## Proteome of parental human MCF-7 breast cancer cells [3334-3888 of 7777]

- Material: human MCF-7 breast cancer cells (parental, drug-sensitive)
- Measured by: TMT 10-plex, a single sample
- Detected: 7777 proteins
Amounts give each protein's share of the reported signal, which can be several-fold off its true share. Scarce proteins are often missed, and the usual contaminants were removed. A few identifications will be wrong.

Gene name,Protein,Share (ppm)
KAT8,Histone acetyltransferase KAT8,54
ZNF346,Zinc finger protein 346,54
VANGL1,Vang-like protein 1,54
SNIP1,Smad nuclear-interacting protein 1,54
P3H1,Prolyl 3-hydroxylase 1,54
PDCL3,Phosducin-like protein 3,54
PRIM2,DNA primase large subunit,54
CD276,CD276 antigen,54
MAK16,Protein MAK16 homolog,54
ZFHX3,Zinc finger homeobox protein 3,54
FAS,Tumor necrosis factor receptor superfamily member 6,54
CYP1B1,Cytochrome P450 1B1,54
SLC39A7,Zinc transporter SLC39A7,54
PPP4C,Serine/threonine-protein phosphatase 4 catalytic subunit,54
BAG5,BAG family molecular chaperone regulator 5,54
OAS1,2'-5' oligoadenylate synthase,54
AUH,"Methylglutaconyl-CoA hydratase, mitochondrial",54
CNN3,Calponin-3,54
POLA2,DNA polymerase alpha subunit B,53
LLGL1,Lethal(2) giant larvae protein homolog 1,53
VPS52,Vacuolar protein sorting-associated protein 52 homolog,53
ZNFX1,NFX1-type zinc finger-containing protein 1,53
RAB27A,Ras-related protein Rab-27A,53
BBX,HMG box transcription factor BBX,53
TXNDC9,Thioredoxin domain-containing protein 9,53
KDM5A,Lysine-specific demethylase 5A,53
RFT1,Man(5)GlcNAc(2)-PP-dolichol translocation protein RFT1,53
ACOT1,Acyl-coenzyme A thioesterase 1,53
TENT4B,Terminal nucleotidyltransferase 4B,53
GTF2H4,General transcription factor IIH subunit 4,53
CDK9,Cyclin-dependent kinase 9,53
TMEM192,Transmembrane protein 192,53
PIGO,"GPI ethanolamine phosphate transferase 3, catalytic subunit",53
CUTA,Protein CutA,53
SFXN2,Sideroflexin-2,53
COQ6,"Ubiquinone biosynthesis monooxygenase COQ6, mitochondrial",53
NBEAL2,Neurobeachin-like protein 2,53
KIF20B,Kinesin-like protein KIF20B,53
CRIP2,Cysteine-rich protein 2,53
PHYH,"Phytanoyl-CoA dioxygenase, peroxisomal",53
MTPN,Myotrophin,53
ZNF207,BUB3-interacting and GLEBS motif-containing protein ZNF207,53
CMC2,COX assembly mitochondrial protein 2 homolog,53
IRGQ,Immunity-related GTPase family Q protein,53
ADSL,Adenylosuccinate lyase,53
VPS28,Vacuolar protein sorting-associated protein 28 homolog,53
ZNF800,Zinc finger protein 800,53
TAMM41,"Phosphatidate cytidylyltransferase, mitochondrial",53
LSM14A,Protein LSM14 homolog A,53
HMBS,Porphobilinogen deaminase,53
OSBPL2,Oxysterol-binding protein,53
CNN2,Calponin,53
GLE1,Nucleoporin GLE1,53
DGUOK,"Deoxyguanosine kinase, mitochondrial",53
CABIN1,Calcineurin-binding protein cabin-1,53
CHST14,Carbohydrate sulfotransferase 14,53
AIFM2,Ferroptosis suppressor protein 1,52
STARD7,"StAR-related lipid transfer protein 7, mitochondrial",52
ELL,RNA polymerase II elongation factor ELL,52
OCIAD2,OCIA domain-containing protein 2,52
NUP58,Nucleoporin p58/p45,52
PIR,Pirin,52
FUCA1,Tissue alpha-L-fucosidase,52
MYO1E,Unconventional myosin-Ie,52
ALKBH5,RNA demethylase ALKBH5,52
BLMH,Bleomycin hydrolase,52
DDX60,Probable ATP-dependent RNA helicase DDX60,52
COL1A2,Collagen alpha-2(I) chain,52
DDI2,Protein DDI1 homolog 2,52
NUDT6,Nucleoside diphosphate-linked moiety X motif 6,52
NFRKB,Nuclear factor related to kappa-B-binding protein,52
FMC1,Protein FMC1 homolog,52
ELP2,Elongator complex protein 2,52
INA,Alpha-internexin,52
PPIP5K2,Inositol hexakisphosphate and diphosphoinositol-pentakisphosphate kinase 2,52
POM121C,Nuclear envelope pore membrane protein POM 121C,52
MAP2K3,Dual specificity mitogen-activated protein kinase kinase 3,52
TACC2,Transforming acidic coiled-coil-containing protein 2,52
LYRM2,LYR motif-containing protein 2,52
UBA52,Ubiquitin-ribosomal protein eL40 fusion protein,52
PTBP2,Polypyrimidine tract-binding protein 2,52
CHMP2B,Charged multivesicular body protein 2b,52
SERPINA3,Alpha-1-antichymotrypsin,52
MTA3,Metastasis-associated protein MTA3,52
CAMSAP3,Calmodulin-regulated spectrin-associated protein 3,52
UBQLN1,Ubiquilin-1,52
POLD3,DNA polymerase delta subunit 3,52
FOXK2,Forkhead box protein K2,52
MAP7D3,MAP7 domain-containing protein 3,51
ZC3HC1,Zinc finger C3HC-type protein 1,51
MEAK7,MTOR-associated protein MEAK7,51
DPYSL2,Dihydropyrimidinase-related protein 2,51
WASHC2C,WASH complex subunit 2C,51
NT5DC3,5'-nucleotidase domain-containing protein 3,51
PTDSS1,Phosphatidylserine synthase 1,51
PDE4DIP,Myomegalin,51
ATP6V1H,V-type proton ATPase subunit H,51
ZNF512,Zinc finger protein 512,51
KIDINS220,Kinase D-interacting substrate of 220 kDa,51
TERF2,Telomeric repeat-binding factor 2,51
KMT2D,Histone-lysine N-methyltransferase 2D,51
RNF114,E3 ubiquitin-protein ligase RNF114,51
RAPH1,Ras-associated and pleckstrin homology domains-containing protein 1,51
WARS2,"Tryptophan--tRNA ligase, mitochondrial",51
A0A3B3ISV5,Leucine-rich repeat-containing protein 57,51
PKN2,Serine/threonine-protein kinase N2,51
AGA,N(4)-(beta-N-acetylglucosaminyl)-L-asparaginase,51
LYPD3,Ly6/PLAUR domain-containing protein 3,51
EPM2AIP1,EPM2A-interacting protein 1,51
ATP6V1F,V-type proton ATPase subunit F,51
CFL2,Cofilin-2,51
VPS51,Vacuolar protein sorting-associated protein 51 homolog,51
SPART,Spartin,51
ENOPH1,Enolase-phosphatase E1,51
EFHD1,EF-hand domain-containing protein D1,51
ARID1B,AT-rich interactive domain-containing protein 1B,51
METTL16,RNA N(6)-adenosine-methyltransferase METTL16,51
SDF2L1,Stromal cell-derived factor 2-like protein 1,51
PNO1,RNA-binding protein PNO1,51
XRN1,5'-3' exoribonuclease 1,51
PINX1,PIN2/TERF1-interacting telomerase inhibitor 1,51
TRIM32,E3 ubiquitin-protein ligase TRIM32,51
ALG1,Chitobiosyldiphosphodolichol beta-mannosyltransferase,51
TCAF1,TRPM8 channel-associated factor 1,51
ATG3,Ubiquitin-like-conjugating enzyme ATG3,51
FBXO11,F-box only protein 11,51
MED24,Mediator of RNA polymerase II transcription subunit 24,51
SHCBP1,SHC SH2 domain-binding protein 1,51
UBE2T,Ubiquitin-conjugating enzyme E2 T,50
SCYL2,SCY1-like protein 2,50
TP53I3,Quinone oxidoreductase PIG3,50
LSM12,Protein LSM12,50
ZNF592,Zinc finger protein 592,50
MRPL27,"39S ribosomal protein L27, mitochondrial",50
LENG8,Leukocyte receptor cluster member 8,50
ZFYVE16,Zinc finger FYVE domain-containing protein 16,50
RAB9A,Ras-related protein Rab-9A,50
UIMC1,BRCA1-A complex subunit RAP80,50
TPBG,Trophoblast glycoprotein,50
STK3,Serine/threonine-protein kinase 3,50
RAB23,Ras-related protein Rab-23,50
DMXL1,DmX-like protein 1,50
STX3,Syntaxin-3,50
CHCHD6,MICOS complex subunit MIC25,50
DMAC2,Distal membrane-arm assembly complex protein 2,50
PACS1,Phosphofurin acidic cluster sorting protein 1,50
RUNDC1,RUN domain-containing protein 1,50
SUDS3,Sin3 histone deacetylase corepressor complex component SDS3,50
TWF2,Twinfilin-2,50
GTF2B,Transcription initiation factor IIB,50
FTO,Alpha-ketoglutarate-dependent dioxygenase FTO,50
UTP23,rRNA-processing protein UTP23 homolog,50
PDXK,Pyridoxal kinase,50
RHOBTB3,Rho-related BTB domain-containing protein 3,50
CIB1,Calcium and integrin-binding protein 1,50
PIN4,Peptidyl-prolyl cis-trans isomerase NIMA-interacting 4,50
ACAT2,"Acetyl-CoA acetyltransferase, cytosolic",50
TIPRL,TIP41-like protein,50
ATP2B4,Plasma membrane calcium-transporting ATPase 4,50
SCAMP1,Secretory carrier-associated membrane protein 1,50
KMT2B,[Histone H3]-lysine(4) N-trimethyltransferase,49
LRRC8A,Volume-regulated anion channel subunit LRRC8A,49
NCK1,SH2/SH3 adapter protein NCK1,49
CERS4,Ceramide synthase 4,49
CC2D1B,Coiled-coil and C2 domain-containing protein 1B,49
AGFG1,Arf-GAP domain and FG repeat-containing protein 1,49
ITPK1,Inositol-tetrakisphosphate 1-kinase,49
C17orf75,Protein Njmu-R1,49
LRSAM1,E3 ubiquitin-protein ligase LRSAM1,49
NFU1,"NFU1 iron-sulfur cluster scaffold homolog, mitochondrial",49
APPL2,DCC-interacting protein 13-beta,49
FRG1,Protein FRG1,49
NHSL3,NHS-like protein 3,49
PALM2AKAP2,PALM2-AKAP2 fusion protein,49
MTARC1,Mitochondrial amidoxime-reducing component 1,49
KLHDC4,Kelch domain-containing protein 4,49
ZNF668,Zinc finger protein 668,49
POLD2,DNA polymerase delta subunit 2,49
MBNL1,Muscleblind-like protein 1,49
INTS11,Integrator complex subunit 11,49
BUD13,BUD13 homolog,49
FAM114A2,Protein FAM114A2,49
TRIM56,E3 ubiquitin-protein ligase TRIM56,49
GLT8D1,Glycosyltransferase 8 domain-containing protein 1,49
POGLUT2,Protein O-glucosyltransferase 2,49
STRN3,Striatin-3,49
TMEM11,"Transmembrane protein 11, mitochondrial",49
NME1,Nucleoside diphosphate kinase A,49
GALE,UDP-glucose 4-epimerase,49
CFAP298,Cilia- and flagella-associated protein 298,49
IMP4,U3 small nucleolar ribonucleoprotein protein IMP4,49
COQ8A,"Atypical kinase COQ8A, mitochondrial",49
DMAC2L,"ATP synthase subunit s, mitochondrial",49
KAT2A,Histone acetyltransferase KAT2A,49
GNG12,Guanine nucleotide-binding protein G(I)/G(S)/G(O) subunit gamma-12,49
MANBA,Beta-mannosidase,49
ZGPAT,Zinc finger CCCH-type with G patch domain-containing protein,48
EXOSC5,Exosome complex component RRP46,48
QSOX1,Sulfhydryl oxidase 1,48
OTUD4,OTU domain-containing protein 4,48
PTPRJ,Protein-tyrosine-phosphatase,48
CDK19,Cyclin-dependent kinase 19,48
MCEE,"Methylmalonyl-CoA epimerase, mitochondrial",48
PDSS2,All trans-polyprenyl-diphosphate synthase PDSS2,48
PPP1R13L,RelA-associated inhibitor,48
HECTD3,E3 ubiquitin-protein ligase HECTD3,48
LGMN,Legumain,48
ANXA9,Annexin A9,48
NSUN4,5-cytosine rRNA methyltransferase NSUN4,48
KIAA2013,Uncharacterized protein KIAA2013,48
GRPEL2,"GrpE protein homolog 2, mitochondrial",48
PNISR,Arginine/serine-rich protein PNISR,48
MRPS35,Small ribosomal subunit protein mS35,48
CHD7,Chromodomain-helicase-DNA-binding protein 7,48
GBE1,"1,4-alpha-glucan-branching enzyme",48
BCKDK,Branched-chain alpha-ketoacid dehydrogenase kinase,48
MBD1,Methyl-CpG-binding domain protein 1,48
CCZ1B,Vacuolar fusion protein CCZ1 homolog B,48
HNRNPA1L3,Heterogeneous nuclear ribonucleoprotein A1-like 3,48
ANAPC5,Anaphase-promoting complex subunit 5,48
ZFYVE19,Abscission/NoCut checkpoint regulator,48
UQCRH,"Cytochrome b-c1 complex subunit 6, mitochondrial",48
GLUL,Glutamine synthetase,48
EHHADH,Peroxisomal bifunctional enzyme,48
RFX5,DNA-binding protein RFX5,48
ARAP1,"Arf-GAP with Rho-GAP domain, ANK repeat and PH domain-containing protein 1",48
CDK2AP2,Cyclin-dependent kinase 2-associated protein 2,48
ADPGK,ADP-dependent glucokinase,48
NT5C2,Cytosolic purine 5'-nucleotidase,47
VEZT,Vezatin,47
BCL9L,B-cell CLL/lymphoma 9-like protein,47
PARP2,Poly [ADP-ribose] polymerase,47
PM20D2,Xaa-Arg dipeptidase,47
WDR55,WD repeat-containing protein 55,47
IGF2BP3,Insulin-like growth factor 2 mRNA-binding protein 3,47
INTS9,Integrator complex subunit 9,47
PARD6B,Partitioning defective 6 homolog beta,47
CGGBP1,CGG triplet repeat-binding protein 1,47
PIK3R4,Phosphoinositide 3-kinase regulatory subunit 4,47
PPP2R5A,Serine/threonine-protein phosphatase 2A 56 kDa regulatory subunit alpha isoform,47
MYCBP2,E3 ubiquitin-protein ligase MYCBP2,47
MRS2,"Magnesium transporter MRS2 homolog, mitochondrial",47
DCTN4,Dynactin subunit 4,47
PRMT3,Protein arginine N-methyltransferase 3,47
KGD4,Alpha-ketoglutarate dehydrogenase component 4,47
TMEM209,Transmembrane protein 209,47
PIP5K1A,Phosphatidylinositol 4-phosphate 5-kinase type-1 alpha,47
PRKRIP1,PRKR-interacting protein 1,47
POMGNT1,"Protein O-linked-mannose beta-1,2-N-acetylglucosaminyltransferase 1",47
SMPDL3B,Acid sphingomyelinase-like phosphodiesterase 3b,47
BRAT1,Integrator complex assembly factor BRAT1,47
CDYL2,Chromodomain Y-like protein 2,47
ZC3H7A,Zinc finger CCCH domain-containing protein 7A,47
HIRA,Protein HIRA,47
MAN2B2,Epididymis-specific alpha-mannosidase,47
AAK1,AP2-associated protein kinase 1,47
STIM1,Stromal interaction molecule 1,47
NDUFA11,NADH dehydrogenase [ubiquinone] 1 alpha subcomplex subunit 11,47
SETD2,Histone-lysine N-methyltransferase SETD2,47
USP13,Ubiquitin carboxyl-terminal hydrolase 13,47
SETD1A,Histone-lysine N-methyltransferase SETD1A,47
FASTKD5,"FAST kinase domain-containing protein 5, mitochondrial",47
NSMCE3,Non-structural maintenance of chromosomes element 3 homolog,47
MMS19,MMS19 nucleotide excision repair protein homolog,47
DCK,Deoxycytidine kinase,47
VPS16,Vacuolar protein sorting-associated protein 16 homolog,47
ECT2,Protein ECT2,47
GPRIN1,G protein-regulated inducer of neurite outgrowth 1,46
FXN,"Frataxin, mitochondrial",46
EGFR,Epidermal growth factor receptor,46
PATJ,InaD-like protein,46
CHMP1B,Charged multivesicular body protein 1b,46
FSAF1,40S small subunit processome assembly factor 1,46
MPZL1,Myelin protein zero-like protein 1,46
TRIP13,Pachytene checkpoint protein 2 homolog,46
CMC1,COX assembly mitochondrial protein homolog,46
TCF20,Transcription factor 20,46
MAP1S,Microtubule-associated protein 1S,46
SP1,Transcription factor Sp1,46
ARIH1,E3 ubiquitin-protein ligase ARIH1,46
PKMYT1,Membrane-associated tyrosine- and threonine-specific cdc2-inhibitory kinase,46
LTN1,E3 ubiquitin-protein ligase listerin,46
B4GAT1,"Beta-1,4-glucuronyltransferase 1",46
SETDB1,Histone-lysine N-methyltransferase SETDB1,46
TMEM65,Transmembrane protein 65,46
TOR3A,Torsin-3A,46
RAB5IF,GEL complex subunit OPTI,46
CDK5RAP2,CDK5 regulatory subunit-associated protein 2,46
SMARCAD1,SWI/SNF-related matrix-associated actin-dependent regulator of chromatin subfamily A containing DEAD/H box 1,46
ARHGAP17,Rho GTPase-activating protein 17,46
GUK1,Guanylate kinase,46
PCYT2,Ethanolamine-phosphate cytidylyltransferase,46
SLC39A10,Zinc transporter ZIP10,46
NLRX1,NLR family member X1,46
NUDCD3,NudC domain-containing protein 3,46
HSD17B7,3-keto-steroid reductase/17-beta-hydroxysteroid dehydrogenase 7,46
ASAP1,"Arf-GAP with SH3 domain, ANK repeat and PH domain-containing protein 1",46
TES,Testin,46
MBTPS1,Membrane-bound transcription factor site-1 protease,46
SPAG1,Sperm-associated antigen 1,46
SLC44A1,Choline transporter-like protein 1,46
JAGN1,Protein jagunal homolog 1,46
TSC22D4,TSC22 domain family protein 4,46
MAZ,Myc-associated zinc finger protein,46
MAFK,Transcription factor MafK,46
TRAPPC6B,Trafficking protein particle complex subunit 6B,46
HDGFL3,Hepatoma-derived growth factor-related protein 3,46
MISP,Mitotic interactor and substrate of PLK1,46
MYORG,Myogenesis-regulating glycosidase,46
MRPL55,Large ribosomal subunit protein mL55,46
UBE2Q1,Ubiquitin-conjugating enzyme E2 Q1,46
CBX2,Chromobox protein homolog 2,46
TOR1B,Torsin-1B,46
GGA2,ADP-ribosylation factor-binding protein GGA2,46
SIPA1L1,Signal-induced proliferation-associated 1-like protein 1,46
SLC6A6,Sodium- and chloride-dependent taurine transporter,46
DUSP3,Dual specificity protein phosphatase 3,46
DDT,D-dopachrome decarboxylase,46
DNAJC21,DnaJ homolog subfamily C member 21,46
POLR2G,DNA-directed RNA polymerase II subunit RPB7,46
NOTCH3,Neurogenic locus notch homolog protein 3,46
ASCC2,Activating signal cointegrator 1 complex subunit 2,46
PTPN12,Tyrosine-protein phosphatase non-receptor type 12,46
POLR1F,DNA-directed RNA polymerase I subunit RPA43,46
COMMD3-BMI1,COMMD3-BMI1 readthrough,46
THG1L,Probable tRNA(His) guanylyltransferase,45
HERC5,E3 ISG15--protein ligase HERC5,45
RTKN,Rhotekin,45
DCUN1D1,DCN1-like protein 1,45
ZNF148,Zinc finger protein 148,45
RAB5B,Ras-related protein Rab-5B,45
TOPBP1,DNA topoisomerase 2-binding protein 1,45
MYO19,Unconventional myosin-XIX,45
NAA35,"N-alpha-acetyltransferase 35, NatC auxiliary subunit",45
UPF3B,Regulator of nonsense transcripts 3B,45
NUDT1,Oxidized purine nucleoside triphosphate hydrolase,45
PPFIBP1,Liprin-beta-1,45
TIA1,Nucleolysin TIA-1 isoform p40,45
KPNA3,Importin subunit alpha-4,45
LNPK,Endoplasmic reticulum junction formation protein lunapark,45
IGBP1,Immunoglobulin-binding protein 1,45
DNAJB4,DnaJ homolog subfamily B member 4,45
SIN3B,Paired amphipathic helix protein Sin3b,45
PTPRK,Receptor-type tyrosine-protein phosphatase kappa,45
TRIAP1,TP53-regulated inhibitor of apoptosis 1,45
IFI30,Gamma-interferon-inducible lysosomal thiol reductase,45
TIMM8A,Mitochondrial import inner membrane translocase subunit Tim8 A,45
RP2,Protein XRP2,45
HSD17B11,Estradiol 17-beta-dehydrogenase 11,45
GLCE,D-glucuronyl C5-epimerase,45
HERC4,Probable E3 ubiquitin-protein ligase HERC4,45
AGPAT5,1-acyl-sn-glycerol-3-phosphate acyltransferase epsilon,45
METTL14,N(6)-adenosine-methyltransferase non-catalytic subunit METTL14,45
BABAM1,BRISC and BRCA1-A complex member 1,45
QPRT,Nicotinate-nucleotide pyrophosphorylase [carboxylating],45
RXRA,Retinoic acid receptor RXR-alpha,45
TRIM26,Tripartite motif-containing protein 26,45
HMG20B,SWI/SNF-related matrix-associated actin-dependent regulator of chromatin subfamily E member 1-related,45
FBXW11,F-box/WD repeat-containing protein 11,45
JARID2,Protein Jumonji,45
MCL1,Induced myeloid leukemia cell differentiation protein Mcl-1,45
HEBP2,Heme-binding protein 2,45
ZDHHC13,Palmitoyltransferase ZDHHC13,45
TMEM30A,Cell cycle control protein 50A,45
COA6,Cytochrome c oxidase assembly factor 6 homolog,45
CDC42BPG,Serine/threonine-protein kinase MRCK gamma,45
C1D,Nuclear nucleic acid-binding protein C1D,44
TWNK,Twinkle mtDNA helicase,44
MGAT1,"Alpha-1,3-mannosyl-glycoprotein 2-beta-N-acetylglucosaminyltransferase",44
NHLRC2,NHL repeat-containing protein 2,44
ATR,Serine/threonine-protein kinase ATR,44
TOM1L1,TOM1-like protein 1,44
MGAT4B,"Alpha-1,3-mannosyl-glycoprotein 4-beta-N-acetylglucosaminyltransferase B",44
ECSIT,"Evolutionarily conserved signaling intermediate in Toll pathway, mitochondrial",44
STAM2,Signal transducing adapter molecule 2,44
ETHE1,"Persulfide dioxygenase ETHE1, mitochondrial",44
PARVA,Alpha-parvin,44
MRPS11,Small ribosomal subunit protein uS11m,44
MRPS24,Small ribosomal subunit protein uS3m,44
TACC3,Transforming acidic coiled-coil-containing protein 3,44
CRTAP,Cartilage-associated protein,44
SLC12A7,Solute carrier family 12 member 7,44
FAM20B,Glycosaminoglycan xylosylkinase,44
PURA,Transcriptional activator protein Pur-alpha,44
MRPL14,Large ribosomal subunit protein uL14m,44
TSEN34,tRNA-splicing endonuclease subunit Sen34,44
TCEAL3,Transcription elongation factor A protein-like 3,44
DAGLB,Diacylglycerol lipase-beta,44
LRIF1,Ligand-dependent nuclear receptor-interacting factor 1,44
CXXC1,CXXC-type zinc finger protein 1,44
CAMSAP1,Calmodulin-regulated spectrin-associated protein 1,44
DCPS,m7GpppX diphosphatase,44
KIF5C,Kinesin-like protein,44
STX6,Syntaxin-6,44
TAF5,Transcription initiation factor TFIID subunit 5,44
RABGEF1,Rab5 GDP/GTP exchange factor,44
PEPD,Xaa-Pro dipeptidase,44
DVL3,Segment polarity protein dishevelled homolog DVL-3,44
VMA22,Vacuolar ATPase assembly protein VMA22,44
CNOT2,CCR4-NOT transcription complex subunit 2,44
SUOX,"Sulfite oxidase, mitochondrial",44
PPP1R18,PPP1R18,44
SLC7A1,High affinity cationic amino acid transporter 1,44
RAB24,Ras-related protein Rab-24,44
GON4L,GON-4-like protein,44
SYTL4,Synaptotagmin-like protein 4,44
ATG9A,Autophagy-related protein 9A,44
YBX2,Y-box-binding protein 2,44
TMEM63B,Mechanosensitive cation channel TMEM63B,44
CALD1,Caldesmon,44
SERPINB2,Plasminogen activator inhibitor 2,44
OGFOD1,Prolyl 3-hydroxylase OGFOD1,44
MAPK14,Mitogen-activated protein kinase 14,44
TGFBRAP1,Transforming growth factor-beta receptor-associated protein 1,44
IRF2BP2,Interferon regulatory factor 2-binding protein 2,44
RFX1,MHC class II regulatory factor RFX1,44
DYNLL2,"Dynein light chain 2, cytoplasmic",44
PPOX,Protoporphyrinogen oxidase,44
CKAP2,Cytoskeleton-associated protein 2,44
PSMG2,Proteasome assembly chaperone 2,44
DLG3,Disks large homolog 3,44
GSK3B,Glycogen synthase kinase-3 beta,44
CCDC91,Coiled-coil domain-containing protein 91,44
PRIM1,DNA primase,44
AURKA,Aurora kinase A,43
PNKD,Probable thioesterase PNKD,43
B2M,Beta-2-microglobulin,43
TSC2,Tuberin,43
C9orf78,Splicing factor C9orf78,43
PITHD1,PITH domain-containing protein 1,43
LYRM4,LYR motif-containing protein 4,43
VKORC1,Vitamin K epoxide reductase complex subunit 1,43
PRKD2,Serine/threonine-protein kinase D2,43
CMPK1,UMP-CMP kinase,43
GMPPA,Mannose-1-phosphate guanylyltransferase regulatory subunit alpha,43
CAV1,Caveolin-1,43
NCBP2AS2,Protein NCBP2AS2,43
UQCC6,Ubiquinol-cytochrome c reductase complex assembly factor 6,43
ZNF579,Zinc finger protein 579,43
POLR2C,DNA-directed RNA polymerase II subunit RPB3,43
FAM32A,Protein FAM32A,43
CTSC,Dipeptidyl peptidase 1,43
RNASEH2A,Ribonuclease H2 subunit A,43
TRAM1,Translocating chain-associated membrane protein 1,43
MED13,Mediator of RNA polymerase II transcription subunit 13,43
PPM1H,Protein phosphatase 1H,43
GCSH,"Glycine cleavage system H protein, mitochondrial",43
FMNL2,Formin-like protein 2,43
TBC1D9,TBC1 domain family member 9,43
CENPC,Centromere protein C,43
UNC13B,Protein unc-13 homolog B,43
NPM3,Nucleoplasmin-3,43
ACAD11,Acyl-CoA dehydrogenase family member 11,43
CLASRP,CLK4-associating serine/arginine-rich protein,43
FCF1,rRNA-processing protein FCF1 homolog,43
EPHB3,Ephrin type-B receptor 3,43
DNMBP,Dynamin-binding protein,43
LRRC8E,Volume-regulated anion channel subunit LRRC8E,43
UBL5,Ubiquitin-like protein 5,43
SFXN4,Sideroflexin-4,43
RABL6,Rab-like protein 6,43
PCM1,Pericentriolar material 1 protein,43
GCLM,Glutamate--cysteine ligase regulatory subunit,43
DRG2,Developmentally-regulated GTP-binding protein 2,43
TMEM87A,Transmembrane protein 87A,43
MUL1,Mitochondrial ubiquitin ligase activator of NFKB 1,43
RALBP1,RalA-binding protein 1,43
GOLM1,Golgi membrane protein 1,43
PNPLA8,Calcium-independent phospholipase A2-gamma,43
CROCC,Rootletin,42
NCDN,Neurochondrin,42
OTUD6B,Ubiquitinyl hydrolase 1,42
IQSEC1,IQ motif and SEC7 domain-containing protein 1,42
SULT2B1,Sulfotransferase 2B1,42
PHPT1,14 kDa phosphohistidine phosphatase,42
ARHGAP12,ARHGAP12 protein,42
GABPA,GA-binding protein alpha chain,42
ABCG2,Broad substrate specificity ATP-binding cassette transporter ABCG2,42
COX20,"Cytochrome c oxidase assembly protein COX20, mitochondrial",42
DIAPH2,"Diaphanous homolog 2 (Drosophila), isoform CRA_c",42
ADPRS,ADP-ribosylhydrolase ARH3,42
INO80,Chromatin-remodeling ATPase INO80,42
NDRG1,N-myc downstream-regulated gene 1 protein,42
MIEN1,Migration and invasion enhancer 1,42
HSF1,Heat shock factor protein 1,42
SGSM3,Small G protein signaling modulator 3,42
LCOR,Ligand-dependent corepressor,42
GTF2H2,General transcription factor IIH subunit 2,42
ELP3,Elongator complex protein 3,42
USP48,Ubiquitin carboxyl-terminal hydrolase 48,42
NRBP1,Nuclear receptor-binding protein,42
ROBO1,Roundabout homolog 1,42
ORC4,Origin recognition complex subunit 4,42
EDEM3,ER degradation-enhancing alpha-mannosidase-like protein 3,42
MGAT5,"Alpha-1,6-mannosylglycoprotein 6-beta-N-acetylglucosaminyltransferase A",42
TP53I11,Tumor protein p53-inducible protein 11,42
IKBKG,NF-kappa-B essential modulator,42
DLG5,Disks large homolog 5,42
ADCY9,Adenylate cyclase type 9,42
COL1A1,Collagen alpha-1(I) chain,42
TMEM160,Transmembrane protein 160,42
FIBP,Acidic fibroblast growth factor intracellular-binding protein,42
MAP7D1,"Arginine/proline rich coiled-coil 1, isoform CRA_b",42
RAB27B,Ras-related protein Rab-27B,42
FTH1,Ferritin heavy chain,42
BUD23,18S rRNA (guanine-N(7))-methyltransferase,42
TMEM230,Transmembrane protein 230,42
PALLD,Palladin,42
LIN7A,Protein lin-7 homolog A,42
BCAR1,Breast cancer anti-estrogen resistance protein 1,42
PLEKHA7,Pleckstrin homology domain-containing family A member 7,42
PRPS2,Ribose-phosphate pyrophosphokinase 2,42
MAPK9,Mitogen-activated protein kinase 9,42
COX11,"Cytochrome c oxidase assembly protein COX11, mitochondrial",42
EMC4,ER membrane protein complex subunit 4,42
GNPTAB,N-acetylglucosamine-1-phosphotransferase subunits alpha/beta,42
WDR70,WD repeat-containing protein 70,42
GPAT4,Glycerol-3-phosphate acyltransferase 4,42
MRPL10,Large ribosomal subunit protein uL10m,42
KIF2C,Kinesin-like protein KIF2C,42
NDUFAF3,NADH dehydrogenase [ubiquinone] 1 alpha subcomplex assembly factor 3,42
PDF,"Peptide deformylase, mitochondrial",41
TGFBI,Transforming growth factor-beta-induced protein ig-h3,41
USP34,Ubiquitin carboxyl-terminal hydrolase 34,41
PSMG1,Proteasome assembly chaperone 1,41
CYP4F11,Cytochrome P450 4F11,41
ARHGEF16,Rho guanine nucleotide exchange factor 16,41
QTRT1,Queuine tRNA-ribosyltransferase catalytic subunit 1,41
EEIG2,EEIG family member 2,41
WASL,Actin nucleation-promoting factor WASL,41
POLR3E,DNA-directed RNA polymerase III subunit RPC5,41
POP7,Ribonuclease P protein subunit p20,41
ARRB1,Beta-arrestin-1,41
GOSR1,28 kDa Golgi SNARE protein,41
RASA1,Ras GTPase-activating protein 1,41
YIPF4,Protein YIPF4,41
G6PC3,Glucose-6-phosphatase 3,41
WWP2,NEDD4-like E3 ubiquitin-protein ligase WWP2,41
REL,Proto-oncogene c-Rel,41
VPS39,Vam6/Vps39-like protein,41
CBFB,Core-binding factor subunit beta,41
VRK2,Serine/threonine-protein kinase VRK2,41
DHPS,Deoxyhypusine synthase,41
FAU,Ubiquitin-like FUBI-ribosomal protein eS30 fusion protein,41
TYW1,S-adenosyl-L-methionine-dependent tRNA 4-demethylwyosine synthase TYW1,41
CTBS,Di-N-acetylchitobiase,41
IFI16,Gamma-interferon-inducible protein 16,41
MAD2L1,Mitotic spindle assembly checkpoint protein MAD2A,41
LAMTOR2,Ragulator complex protein LAMTOR2,41
SCAMP2,Secretory carrier-associated membrane protein 2,41
UBE3C,Ubiquitin-protein ligase E3C,41
GMPPB,Mannose-1-phosphate guanylyltransferase catalytic subunit beta,41
RHOG,Rho-related GTP-binding protein RhoG,41
RBMS1,"RNA-binding motif, single-stranded-interacting protein 1",41
DHRS2,"Dehydrogenase/reductase SDR family member 2, mitochondrial",41